Inactive ubiquitin thioesterase OTULINL (Otulinl) in Mus musculus

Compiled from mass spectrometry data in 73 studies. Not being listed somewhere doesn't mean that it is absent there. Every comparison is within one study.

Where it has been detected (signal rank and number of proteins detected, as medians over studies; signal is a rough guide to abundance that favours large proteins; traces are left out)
- spinal cord macrophages [rank 1300 of 8400 (1 study)]
- mast cells [rank 1300 of 6600 (1 study)]
- microglia [rank 1300 of 6100 (8 studies, middle half 720 to 2600)]
- cultured microglia [rank 1400 of 7000 (1 study)]
- liver-recruited macrophages [rank 1200 of 4600 (1 study)]
- splenic red pulp macrophages [rank 1600 of 6400 (1 study)]
- CD8+ T cells [rank 2300 of 6700 (6 studies, 1700 to 4500)]
- bone marrow-derived macrophages [rank 2500 of 6300 (6 studies, 1800 to 4300)]
- preosteoclasts [rank 2400 of 5600 (1 study)]
- blood myeloid cells [rank 2500 of 6000 (1 study)]
- MutuDC cells [rank 2600 of 6400 (1 study)]
- naive CD4+ T cells [rank 2300 of 4500 (1 study)]
- peritoneal mast cells [rank 2300 of 4700 (1 study)]
- Hoxb8-derived macrophages [rank 2500 of 5100 (2 studies, 2400 to 2600)]
- bone marrow monocytes [rank 2200 of 4100 (1 study)]
- T cells [rank 3000 of 6800 (2 studies, 1900 to 4000)]
- γδT17 cells [rank 2900 of 6100 (1 study)]
- natural killer cells [rank 2600 of 4600 (1 study)]
- RAW264.7 cells [rank 2900 of 5700 (2 studies, 2400 to 3400)]
- cortical GFP-negative cells [rank 2700 of 4700 (1 study)]
- CD4+ T cells [rank 3400 of 7200 (4 studies, 2400 to 5000)]
- hematopoietic progenitor cells [rank 3300 of 6600 (1 study)]
- forebrain [rank 3600 of 7600 (1 study)]
- BV-2 cells [rank 3500 of 7100 (2 studies, 3300 to 3800)]
- alveolar macrophages [rank 2700 of 4000 (1 study)]
- thymus [rank 3800 of 7900 (2 studies, 3600 to 4000)]
- spleen [rank 3900 of 8100 (7 studies, 2200 to 5200)]
- N9 microglia [rank 3500 of 6300 (1 study)]
- activated CD4+ T cells [rank 3100 of 4800 (1 study)]
- IMG microglial cells [rank 4000 of 7700 (2 studies, 3400 to 4500)]
- J774A.1 cells [rank 3500 of 5900 (1 study)]
- striatum [rank 4300 of 8800 (1 study)]
- immortalized bone marrow-derived macrophages [rank 3800 of 6300 (1 study)]
- gonadal white adipocytes [rank 4300 of 7600 (1 study)]
- lymph node T cells [rank 4200 of 7000 (1 study)]
- Th2 cells [rank 4800 of 7100 (1 study)]
- lung [rank 5400 of 8800 (2 studies, 5300 to 5400)]
- colon [rank 5800 of 9400 (2 studies, 5600 to 6000)]
- cerebral cortex [rank 5700 of 8600 (1 study)]

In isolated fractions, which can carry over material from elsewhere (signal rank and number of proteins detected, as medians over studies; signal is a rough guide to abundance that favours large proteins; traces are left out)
- splenic dendritic cells, intracellular compartment [rank 380 of 1500 (1 study)]
- bone marrow, membranes [rank 1300 of 8500 (1 study)]

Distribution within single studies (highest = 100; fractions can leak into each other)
- microglia 100, cultured microglia 89, BV-2 cells 14

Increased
- Myc knockout vs control — splenic follicular B cells from mice, sorted and activated in culture with anti-IgM and IL-4 for 24 h — 1.9-fold (n=3)
- Compound 27 Elovl1 inhibitor (7 days) vs vehicle — membrane fraction of bone marrow cells from INR leukemic mice co-cultured with bone marrow endothelial cells — 1.8-fold (n=3)
- medium from Atg7 knockout adipocytes vs medium from wild type adipocytes, both on high-fat diet — medium conditioned for 24 h by gonadal white adipose tissue adipocytes from high-fat-diet-fed mice — 1.6-fold (n=4)
- bleomycin-induced fibrosis at day 28 vs healthy day 0 — lung tissue of mice — 1.9-fold (n=4)
- bleomycin vs saline, in Vcan heterozygous mice — lung tissue of mice — 2-fold (n=3)
- 4 weeks vs 1 week of age — spleen of C57BL/6J mice — 1.9-fold (n=10)

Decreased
- activated vs naive — primary B cells from mouse lymph nodes — quantified only in Naive (n=3)
- SGC-0946 vs DMSO — mouse CD8 T cells activated and expanded in culture for 8 days — 1.5-fold (n=4)
- CD3/CD28 stimulation for 48 h vs not stimulated, Foxk1 knockout — CD8+ T cells from wild-type mice — 3.2-fold (n=4)
- DSS colitis day 10 vs healthy — decellularized extracellular matrix of colon from mice — 2.1-fold (n=5)
- LPS (24 h) vs untreated, in wild type cells — immortalized adult-derived mouse microglial (IMG) cells — 1.9-fold (n=3)
- LPS (24 h) vs untreated, in Kdm5b knockout cells — immortalized adult-derived mouse microglial (IMG) cells — 1.8-fold (n=3)
- LPS (24 h) vs untreated, in MARCKS knockout cells — immortalized mouse macrophages with CRISPR MARCKS knockout — 1.8-fold (n=3)
- APP NL-G-F knock-in vs wild type, 12 months old — CD11b-positive microglia isolated from cerebrum of mice — 1.8-fold (n=3)
- cold (5 °C) vs thermoneutral (30 °C), 3 weeks — subcutaneous white adipose tissue of male C57BL/6J mice — 1.5-fold (n=5)

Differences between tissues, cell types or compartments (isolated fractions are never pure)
- sorted mast cells vs total peritoneal exudate cells — Mus musculus — 11-fold higher (n=6)
- pDC vs cDC1 — Mus musculus — 2.9-fold lower (n=4)
- pDC vs cDC2 — Mus musculus — 5.5-fold lower (n=4)
- thymus vs spleen — Mus musculus — quantified only in spleen (n=3)